Proteins of the pig left ventricle [1-225 of 4970]

Biopsies from the muscular free wall of the pig left ventricle were snap-frozen, extracted with a detergent buffer, digested, fractionated at high pH and measured by label-free LC-MS/MS. Pigs are widely used as a large-animal model of the human heart because of their similar size and physiology.

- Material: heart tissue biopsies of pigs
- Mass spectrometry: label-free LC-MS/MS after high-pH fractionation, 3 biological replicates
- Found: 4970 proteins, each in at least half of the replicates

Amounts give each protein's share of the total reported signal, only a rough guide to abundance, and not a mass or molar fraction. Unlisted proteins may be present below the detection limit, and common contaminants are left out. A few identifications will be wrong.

Rank	Gene name	Accession	Protein name	Share (ppm)
1	MYH7	P79293	Myosin-7	78000
2	MYBPC3	ENSSSCP00000014064	myosin binding protein C, cardiac	15000
3	ALB	ENSSSCP00000009549	albumin	13000
4	ACO2	ENSSSCP00000000070	aconitase 2, mitochondrial	12000
5	ATP5A1	ENSSSCP00000004854	Sus scrofa ATP synthase, H+ transporting, mitochondrial F1 complex, alpha subunit 1, cardiac muscle (ATP5A1), nuclear gene encoding mitochondrial protein, mRNA.	11000
6	ATP5B	ENSSSCP00000000432	ATP synthase subunit beta	10000
7	ACTC1	ENSSSCP00000005172	Sus scrofa actin, alpha, cardiac muscle 1 (ACTC1), mRNA.	10000
8	MLC2V	ENSSSCP00000010494	Sus scrofa myosin light chain 2V (MLC2V), mRNA.	9900
9	CKM	ENSSSCP00000021419	creatine kinase M-type	9600
10	PKM	ENSSSCP00000002108	pyruvate kinase, muscle	9500
11	HADHA	Q29554	Trifunctional enzyme subunit alpha, mitochondrial	9300
12	CKMT2	ENSSSCP00000015023	Sus scrofa creatine kinase, mitochondrial 2 (sarcomeric) (CKMT2), nuclear gene encoding mitochondrial protein, mRNA.	9200
13	IDH2	ENSSSCP00000002026	Sus scrofa isocitrate dehydrogenase 2 (NADP+), mitochondrial (IDH2), nuclear gene encoding mitochondrial protein, mRNA.	9100
14	TPM1	ENSSSCP00000004929	tropomyosin 1 (alpha)	9100
15	HBB	ENSSSCP00000015647	Sus scrofa hemoglobin, beta (HBB), mRNA.	8900
16	MYL3	ENSSSCP00000012076	myosin, light chain 3, alkali	7800
17	TF	ENSSSCP00000012406	Serotransferrin	7400
18	ENO3	ENSSSCP00000018966	enolase 3 (beta, muscle)	7300
19	MDH2	ENSSSCP00000025866	Sus scrofa malate dehydrogenase 2, NAD (mitochondrial) (MDH2), nuclear gene encoding mitochondrial protein, mRNA.	6700
20	HBA	ENSSSCP00000008517	Hemoglobin subunit alpha	6500
21	FLNC	ENSSSCP00000017562	filamin C, gamma	6300
22	OGDH	ENSSSCP00000017733	Uncharacterized protein	6000
23	HADHB	ENSSSCP00000009135	hydroxyacyl-CoA dehydrogenase/3-ketoacyl-CoA thiolase/enoyl-CoA hydratase (trifunctional protein), beta subunit	5800
24	HSPD1	ENSSSCP00000017033	heat shock 60kDa protein 1 (chaperonin)	5800
25	GOT1	P00503	Aspartate aminotransferase, cytoplasmic	5400
26	PYGB	ENSSSCP00000013849	phosphorylase, glycogen	5100
27	HADH	ENSSSCP00000009757	Sus scrofa hydroxyacyl-CoA dehydrogenase (HADH), nuclear gene encoding mitochondrial protein, mRNA.	5000
28	TPI1	ENSSSCP00000000730	Sus scrofa triosephosphate isomerase 1 (TPI1), mRNA.	4800
29	TNNT2	ENSSSCP00000026957	Uncharacterized protein	4800
30	ACAA2	ENSSSCP00000004865	Sus scrofa acetyl-CoA acyltransferase 2 (ACAA2), nuclear gene encoding mitochondrial protein, mRNA.	4700
31	SLC25A4	ENSSSCP00000016732	solute carrier family 25 (mitochondrial carrier	4700
32	CRYAB	ENSSSCP00000015948	Alpha-crystallin B chain	4600
33	HSPA8	ENSSSCP00000016063	Uncharacterized protein	4500
34	ENSSSCG00000027969	ENSSSCP00000019234	AHNAK nucleoprotein	4500
35	GPI	P08059	Glucose-6-phosphate isomerase	4400
36	PGK1	ENSSSCP00000013238		4200
37	CBPG	ENSSSCP00000008488	sarcalumenin	4200
38	ENSSSCG00000005849	ENSSSCP00000006259	tubulin, beta 4B class IVb	4100
39	FH	P10173	Fumarate hydratase, mitochondrial	4100
40	LDB3	ENSSSCP00000011047	LIM domain binding 3	3900
41	DLD	ENSSSCP00000016374	Sus scrofa dihydrolipoamide dehydrogenase (DLD), mRNA.	3900
42	DLAT	ENSSSCP00000015954	Sus scrofa dihydrolipoamide S-acetyltransferase (DLAT), nuclear gene encoding mitochondrial protein, mRNA.	3800
43	VCL	P26234	Vinculin	3800
44	LOC407246	ENSSSCP00000024847	Sus scrofa lactate dehydrogenase B (LDHB), mRNA.	3700
45	GOT2	ENSSSCP00000003017	glutamic-oxaloacetic transaminase 2, mitochondrial	3700
46	HSPA9	ENSSSCP00000015252	Stress-70 protein, mitochondrial	3700
47	TNNI3	ENSSSCP00000019712	troponin I type 3 (cardiac)	3600
48	PDHA1	ENSSSCP00000021757	pyruvate dehydrogenase (lipoamide) alpha 1	3500
49	IDH3A	ENSSSCP00000001919	isocitrate dehydrogenase 3 (NAD+) alpha	3500
50	MDH1	ENSSSCP00000021561	malate dehydrogenase, cytoplasmic	3500
51	SPTAN1	ENSSSCP00000006058	Uncharacterized protein	3500
52	GAPDH	P00355	Glyceraldehyde-3-phosphate dehydrogenase	3500
53	ETFA	ENSSSCP00000002037	Sus scrofa electron-transfer-flavoprotein, alpha polypeptide (ETFA), nuclear gene encoding mitochondrial protein, mRNA.	3500
54	ENSSSCG00000015070	ENSSSCP00000015994	Apolipoprotein A-I Truncated apolipoprotein A-I	3500
55	SDHA	Q0QF01	Succinate dehydrogenase [ubiquinone] flavoprotein subunit, mitochondrial	3400
56	PDHB	ENSSSCP00000020660	Sus scrofa pyruvate dehydrogenase (lipoamide) beta (PDHB), nuclear gene encoding mitochondrial protein, mRNA.	3300
57	VIM	P02543	Vimentin	3300
58	ACADVL	ENSSSCP00000024911	Uncharacterized protein	3200
59	MYOM1	ENSSSCP00000003999	myomesin 1	3200
60	ETFB	Q6UAQ8	Electron transfer flavoprotein subunit beta	3200
61	ENSSSCG00000028568	ENSSSCP00000008216	Sus scrofa heat shock 27kDa protein 1 (Hsp27), mRNA.	3100
62	ACAT1	ENSSSCP00000025827	acetyl-CoA acetyltransferase 1	3100
63	ACADM	ENSSSCP00000004085	Sus scrofa acyl-CoA dehydrogenase, C-4 to C-12 straight chain (ACADM), nuclear gene encoding mitochondrial protein, mRNA.	3000
64	MYOM2	ENSSSCP00000016687	Uncharacterized protein	2900
65	ATP5O	ENSSSCP00000012823	Sus scrofa ATP synthase H+-transporting mitochondrial F1 complex O subunit (LOC733678), nuclear gene encoding mitochondrial protein, mRNA.	2900
66	ACADL	P79274	Long-chain specific acyl-CoA dehydrogenase, mitochondrial	2900
67	AIFM1	ENSSSCP00000013456	apoptosis-inducing factor, mitochondrion-associated, 1	2900
68	TUFM	ENSSSCP00000008332	Tu translation elongation factor, mitochondrial	2800
69	ANXA2	ENSSSCP00000004935	annexin A2	2800
70	CAMK2D	ENSSSCP00000009730	Sus scrofa calcium/calmodulin-dependent protein kinase II delta (CAMK2D), mRNA.	2800
71	TNNC1	P63317	Troponin C, slow skeletal and cardiac muscles	2700
72	IDH3B	ENSSSCP00000007635	Sus scrofa isocitrate dehydrogenase 3 (NAD+) beta (IDH3B), nuclear gene encoding mitochondrial protein, mRNA.	2600
73	HK1	ENSSSCP00000010931	hexokinase 1	2600
74	PGAM1	ENSSSCP00000011206	phosphoglycerate mutase 1 (brain)	2600
75	ACADSB	ENSSSCP00000011432	acyl-CoA dehydrogenase, short/branched chain	2500
76	PYGM	ENSSSCP00000013848	phosphorylase, glycogen, muscle	2500
77	DLST	ENSSSCP00000002572	Sus scrofa dihydrolipoamide S-succinyltransferase (E2 component of 2-oxo-glutarate complex) (DLST), nuclear gene encoding mitochondrial protein, mRNA.	2400
78	TUBA4A	ENSSSCP00000017179	Tubulin alpha-1A chain	2300
79	DHRS4	ENSSSCP00000002200	Sus scrofa dehydrogenase/reductase (SDR family) member 4 (DHRS4), mRNA.	2300
80	HSP90AB1	ENSSSCP00000001854	Sus scrofa heat shock 90kD protein 1, beta (HSPCB), mRNA.	2300
81	ECHS1	ENSSSCP00000011503		2200
82	SUCLG2	ENSSSCP00000012257	succinate-CoA ligase, GDP-forming, beta subunit	2200
83	ETFDH	ENSSSCP00000009469	electron-transferring-flavoprotein dehydrogenase	2200
84	ALDOC	ENSSSCP00000018818	Sus scrofa aldolase C, fructose-bisphosphate (ALDOC), mRNA.	2200
85	UQCRC1	ENSSSCP00000012109	ubiquinol-cytochrome c reductase core protein I	2200
86	ACSL1	ENSSSCP00000016726	Sus scrofa acyl-CoA synthetase long-chain family member 1 (ACSL1), mRNA.	2200
87	HSPB6	ENSSSCP00000027595	heat shock protein, alpha-crystallin-related, B6	2100
88	ENSSSCG00000025525	ENSSSCP00000024062		2100
89	SUCLA2	ENSSSCP00000010036	succinate-CoA ligase, ADP-forming, beta subunit	2100
90	DES	P02540	Desmin	2100
91	LMNA	ENSSSCP00000006923	Sus scrofa lamin A/C (LMNA), mRNA.	2100
92	HSPA5	ENSSSCP00000006000	heat shock 70kDa protein 5 (glucose-regulated protein, 78kDa)	2100
93	NEBL	ENSSSCP00000011828		2100
94	EEF2	ENSSSCP00000023888	eukaryotic translation elongation factor 2	2100
95	PRDX3	ENSSSCP00000011381	peroxiredoxin 3	2100
96	ENSSSCG00000030304	ENSSSCP00000027365	Uncharacterized protein	2000
97	HSPE1	ENSSSCP00000017034	heat shock 10kDa protein 1	2000
98	CSRP3	ENSSSCP00000014190	Sus scrofa cysteine and glycine-rich protein 3 (cardiac LIM protein) (CSRP3), mRNA.	2000
99	HSP90B1	ENSSSCP00000000906	heat shock protein 90kDa beta (Grp94), member 1	2000
100	UQCRC2	ENSSSCP00000008374	Uncharacterized protein	2000
101	DPYSL2	ENSSSCP00000024202	dihydropyrimidinase-like 2	1900
102	SDHB	ENSSSCP00000022052	succinate dehydrogenase complex, subunit B, iron sulfur (Ip)	1900
103	NNT	ENSSSCP00000017885		1900
104	PGM1	ENSSSCP00000004124	phosphoglucomutase 1	1900
105	ATP2A1	ENSSSCP00000008334	Sus scrofa ATPase, Ca++ transporting, cardiac muscle, fast twitch 1 (ATP2A1), mRNA.	1900
106	NDUFS1	ENSSSCP00000017086	NADH dehydrogenase (ubiquinone) Fe-S protein 1, 75kDa (NADH-coenzyme Q reductase)	1800
107	MYH9	ENSSSCP00000000149	myosin, heavy chain 9, non-muscle	1800
108	IDH3G	ENSSSCP00000013592	isocitrate dehydrogenase 3 (NAD+) gamma	1800
109	OXCT1	ENSSSCP00000017870	Sus scrofa 3-oxoacid CoA transferase 1 (OXCT1), nuclear gene encoding mitochondrial protein, mRNA.	1800
110	PDLIM1	ENSSSCP00000011180		1800
111	AK1	P00571	Adenylate kinase isoenzyme 1	1800
112	ATP5F1	ENSSSCP00000007242	ATP synthase, H+ transporting, mitochondrial Fo complex, subunit B1	1800
113	PDIA3	ENSSSCP00000005064	Sus scrofa protein disulfide isomerase family A, member 3 (PDIA3), mRNA.	1800
114	MSN	ENSSSCP00000013160	moesin	1800
115	ATP1A1	ENSSSCP00000007190	Sus scrofa ATPase, Na+/K+ transporting, alpha 1 polypeptide (ATP1A1), mRNA.	1800
116	AGL	ENSSSCP00000007326	amylo-alpha-1, 6-glucosidase, 4-alpha-glucanotransferase	1800
117	CAST	ENSSSCP00000015070	Sus scrofa calpastatin (CAST), mRNA.	1800
118	ENSSSCG00000024087	ENSSSCP00000020410	Uncharacterized protein	1800
119	ENSSSCG00000000388	ENSSSCP00000000410	citrate synthase	1700
120	IMMT	ENSSSCP00000027120	inner membrane protein, mitochondrial	1700
121	ENSSSCG00000009851	ENSSSCP00000010514	phosphatidylethanolamine binding protein 1	1700
122	ORM1	ENSSSCP00000005884	Uncharacterized protein	1700
123	ATP5IF1	Q29307	ATPase inhibitor, mitochondrial	1700
124	DECR1	ENSSSCP00000006535	Sus scrofa 2,4-dienoyl CoA reductase 1, mitochondrial (DECR1), nuclear gene encoding mitochondrial protein, mRNA.	1700
125	ANXA6	ENSSSCP00000018105		1700
126	PARK7	ENSSSCP00000003670	protein DJ-1	1700
127	SLC25A3	ENSSSCP00000000949	solute carrier family 25 (mitochondrial carrier	1600
128	EEF1A1	ENSSSCP00000004843	Sus scrofa eukaryotic translation elongation factor 1 alpha 1 (EEF1A1), mRNA.	1600
129	YWHAZ	ENSSSCP00000006472	Uncharacterized protein	1600
130	ATP5L	ENSSSCP00000023926	Sus scrofa ATP synthase, H+ transporting, mitochondrial Fo complex, subunit G (ATP5L), nuclear gene encoding mitochondrial protein, mRNA.	1600
131	TLN1	ENSSSCP00000005711	talin 1	1500
132	CASQ2	ENSSSCP00000007195	Calsequestrin-2	1500
133	PGAM2	ENSSSCP00000017710	Sus scrofa phosphoglycerate mutase 2 (muscle) (PGAM2), mRNA.	1500
134	VDAC1	ENSSSCP00000015206	Sus scrofa voltage-dependent anion channel 1 (VDAC1), nuclear gene encoding mitochondrial protein, mRNA.	1500
135	ACSS1	ENSSSCP00000007596	acyl-CoA synthetase short-chain family member 1	1500
136	HSD17B10	ENSSSCP00000013119	hydroxysteroid (17-beta) dehydrogenase 10	1500
137	SOD2	ENSSSCP00000027960	superoxide dismutase 2, mitochondrial	1500
138	SERPINA3-3	ENSSSCP00000002691	Uncharacterized protein	1500
139	A2M	ENSSSCP00000000701	alpha-2-macroglobulin	1400
140	PDLIM5	ENSSSCP00000009802	PDZ and LIM domain 5	1400
141	PFKM	ENSSSCP00000021675	phosphofructokinase, muscle	1400
142	ENSSSCG00000021111	ENSSSCP00000010316	Uncharacterized protein	1400
143	LDHB	P00336	L-lactate dehydrogenase B chain	1400
144	ENSSSCG00000027085	ENSSSCP00000021980	ubiquinol-cytochrome c reductase, Rieske iron-sulfur polypeptide 1	1400
145	NDUFA4	ENSSSCP00000024241	Sus scrofa NADH dehydrogenase (ubiquinone) 1 alpha subcomplex, 4, 9kDa (NDUFA4), nuclear gene encoding mitochondrial protein, mRNA.	1400
146	EHD2	ENSSSCP00000022001	EH-domain containing 2	1400
147	RYR2	ENSSSCP00000010815	ryanodine receptor 2 (cardiac)	1400
148	AHSG	ENSSSCP00000012570	alpha-2-HS-glycoprotein	1300
149	ATP5ME	Q9MYT8	ATP synthase F(0) complex subunit e, mitochondrial	1300
150	ALDH4A1	ENSSSCP00000025588	aldehyde dehydrogenase 4 family, member A1	1300
151	HP	ENSSSCP00000002967	Sus scrofa haptoglobin (HP), mRNA.	1300
152	PLIN4	ENSSSCP00000014361	perilipin 4	1300
153	PDHX	ENSSSCP00000014131	pyruvate dehydrogenase complex, component X	1300
154	TPM2	ENSSSCP00000005709	Sus scrofa tropomyosin 2 (beta) (TPM2), mRNA.	1300
155	CFL2	Q5G6V9	Cofilin-2	1300
156	DSP	ENSSSCP00000001096	desmoplakin	1300
157	GPD1L	ENSSSCP00000025060	glycerol-3-phosphate dehydrogenase 1-like	1300
158	A1BG	ENSSSCP00000004323	alpha-1-B glycoprotein	1200
159	COL6A3	ENSSSCP00000027868	Uncharacterized protein	1200
160	PRDX6	ENSSSCP00000026977	Sus scrofa peroxiredoxin 6 (PRDX6), mRNA.	1200
161	ANXA5	ENSSSCP00000009706	annexin A5	1200
162	HSPA1L	ENSSSCP00000020097	Sus scrofa heat shock protein 70.2 (HSP70.2), mRNA.	1200
163	HPX	ENSSSCP00000015556	hemopexin	1200
164	HSDL2	ENSSSCP00000005864	hydroxysteroid dehydrogenase like 2	1200
165	VCP	ENSSSCP00000005692	Sus scrofa valosin containing protein (VCP), mRNA.	1200
166	SUCLG1	ENSSSCP00000008807	succinate-CoA ligase, alpha subunit	1200
167	COX4I1	ENSSSCP00000022554	cytochrome c oxidase subunit IV isoform 1	1200
168	ALDH6A1	ENSSSCP00000002556	aldehyde dehydrogenase 6 family, member A1	1200
169	ADHFE1	ENSSSCP00000006624	alcohol dehydrogenase, iron containing, 1	1200
170	PRKAR2A	ENSSSCP00000012116	Sus scrofa protein kinase, cAMP-dependent, regulatory, type II, alpha (PRKAR2A), mRNA.	1100
171	COQ9	ENSSSCP00000023624	coenzyme Q9	1100
172	COX6C	ENSSSCP00000006482	cytochrome c oxidase subunit VIc	1100
173	PRDX2	ENSSSCP00000014605	peroxiredoxin 2	1100
174	PHB2	ENSSSCP00000026414	prohibitin 2	1100
175	FGG	ENSSSCP00000024374	Sus scrofa fibrinogen gamma chain (FGG), mRNA.	1100
176	SERPINB2	ENSSSCP00000005261	serpin peptidase inhibitor, clade B (ovalbumin), member 2	1100
177	LDHA	ENSSSCP00000014202	Sus scrofa lactate dehydrogenase A (LDHA), mRNA.	1100
178	XIRP1	ENSSSCP00000012011	xin actin-binding repeat containing 1	1100
179	ATP5J	ENSSSCP00000023528	ATP synthase-coupling factor 6, mitochondrial	1100
180	ENSSSCG00000020682	ENSSSCP00000021755	Uncharacterized protein	1100
181	MYH4	ENSSSCP00000019078	Sus scrofa myosin, heavy chain 2, skeletal muscle, adult (MYH2), mRNA.	1100
182	LONP1	ENSSSCP00000014373	Sus scrofa lon peptidase 1, mitochondrial (LONP1), nuclear gene encoding mitochondrial protein, mRNA.	1000
183	GC	ENSSSCP00000025514	Uncharacterized protein	1000
184	PPIA	P62936	Peptidyl-prolyl cis-trans isomerase A	1000
185	HIST1H1D	ENSSSCP00000001206	Sus scrofa histone H1.3-like protein (LOC595122), mRNA.	1000
186	FHL1	ENSSSCP00000013501	Sus scrofa four and a half LIM domains 1 protein, isoform C (FHL1C), mRNA.	1000
187	ENSSSCG00000022343	ENSSSCP00000024473	enolase 1, (alpha)	1000
188	DHRS11	ENSSSCP00000018744	dehydrogenase/reductase (SDR family) member 11	1000
189	IVD	ENSSSCP00000005145	isovaleryl-CoA dehydrogenase	1000
190	AKR1B1	ENSSSCP00000017525	Sus scrofa aldose reductase (ALR2), mRNA.	1000
191	TGM2	ENSSSCP00000022472	transglutaminase 2	1000
192	VDAC2	Q9MZ15	Non-selective voltage-gated ion channel VDAC2	990
193	ENSSSCG00000025104	ENSSSCP00000020095	Uncharacterized protein	990
194	ALDH3A2	ENSSSCP00000019116	aldehyde dehydrogenase 3 family, member A2	990
195	NME2	Q2EN76	Nucleoside diphosphate kinase B	980
196	ACO1	ENSSSCP00000024376	aconitase 1, soluble	970
197	HSPB7	ENSSSCP00000024359	heat shock 27kDa protein family, member 7 (cardiovascular)	960
198	UBA1	ENSSSCP00000013057	ubiquitin-like modifier activating enzyme 1	960
199	COX5A	ENSSSCP00000020264	cytochrome c oxidase subunit Va	950
200	CPT1B	ENSSSCP00000027987	carnitine palmitoyltransferase 1B (muscle)	950
201	ENSSSCG00000023361	ENSSSCP00000026277	mitochondrial ribosomal protein S36	950
202	ANK3	ENSSSCP00000010888	ankyrin 3, node of Ranvier (ankyrin G)	930
203	CAVIN2	ENSSSCP00000022203	Uncharacterized protein	900
204	ACTA1	ENSSSCP00000010867	Sus scrofa actin, alpha 1, skeletal muscle (ACTA1), mRNA.	890
205	HSP90AA1	ENSSSCP00000002743		890
206	BDH1	ENSSSCP00000020391	Uncharacterized protein	880
207	ACTG1	ENSSSCP00000028087	Actin, cytoplasmic 1	870
208	FABP5	ENSSSCP00000006564	Sus scrofa fatty acid binding protein 5 (psoriasis-associated) (FABP5), mRNA.	860
209	HINT2	ENSSSCP00000005717	histidine triad nucleotide binding protein 2	860
210	NDUFV1	ENSSSCP00000013713	NADH dehydrogenase (ubiquinone) flavoprotein 1, 51kDa	860
211	HMGB1	ENSSSCP00000009955	high mobility group box 1	850
212	ENSSSCG00000014264	ENSSSCP00000015173	histidine triad nucleotide binding protein 1	850
213	TMOD1	ENSSSCP00000024146	Uncharacterized protein	850
214	NCEH1	ENSSSCP00000012526	neutral cholesterol ester hydrolase 1	840
215	PHB	ENSSSCP00000018597	Uncharacterized protein	840
216	CCT2	ENSSSCP00000000527	Sus scrofa chaperonin containing TCP1, subunit 2 (beta) (CCT2), mRNA.	830
217	COX6B	ENSSSCP00000003131	Sus scrofa COX6B protein (COX6B), mRNA.	830
218	CP	ENSSSCP00000030086	ceruloplasmin (ferroxidase)	820
219	GDI2	ENSSSCP00000011877	GDP dissociation inhibitor 2	810
220	SMYD1	ENSSSCP00000008770	SET and MYND domain containing 1	800
221	FGB	ENSSSCP00000009601	Sus scrofa fibrinogen beta chain (FGB), mRNA.	800
222	C3	ENSSSCP00000014399	complement component 3	800
223	CCT8	ENSSSCP00000021676	chaperonin containing TCP1, subunit 8 (theta)	780
224	CALR	P28491	Calreticulin	780
225	ACADS	ENSSSCP00000010581	acyl-CoA dehydrogenase, C-2 to C-3 short chain	780

The most abundant proteins are sarcomeric components such as the slow myosin heavy chain MYH7, cardiac myosin-binding protein C, cardiac actin and the ventricular light chain MLC2V, together with mitochondrial energy-metabolism enzymes. Albumin, transferrin and haemoglobin come from blood retained in the perfused tissue.